rplW Large ribosomal subunit protein uL23 in Proteus mirabilis

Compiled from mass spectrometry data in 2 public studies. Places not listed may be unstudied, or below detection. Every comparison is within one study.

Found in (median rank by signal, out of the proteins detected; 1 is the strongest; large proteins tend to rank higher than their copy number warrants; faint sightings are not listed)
cultured cells: no. 57 of 1700 (1 study)
biofilm (Proteus mirabilis with Escherichia coli with Enterococcus faecalis): no. 1500 of 5700 (1 study)
biofilm (Proteus mirabilis with Enterococcus faecalis): no. 1400 of 5000 (1 study)
biofilm (Proteus mirabilis with Escherichia coli): no. 1600 of 5300 (1 study)